**mdeA (L-methionine gamma-lyase), Pseudomonas putida**

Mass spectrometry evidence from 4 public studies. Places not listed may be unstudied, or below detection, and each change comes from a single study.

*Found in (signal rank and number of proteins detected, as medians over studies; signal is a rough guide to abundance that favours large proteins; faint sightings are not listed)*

  cultured cells: no. 980 of 2600 (3 studies, 560 to 1000)

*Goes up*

  acetate vs glucose as sole carbon source, in rhamnolipid-producing Pseudomonas putida JAG1 (KT2440 derivative) cells grown in M9 mineral medium: 1.5x (n=5)

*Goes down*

  0.5 uM PQQ vs DMSO, start-phase culture, in Pseudomonas putida KT2440 cells: 2x (n=4)
  50 uM PQQ vs DMSO, start-phase culture, in Pseudomonas putida KT2440 cells: 3.7x (n=4)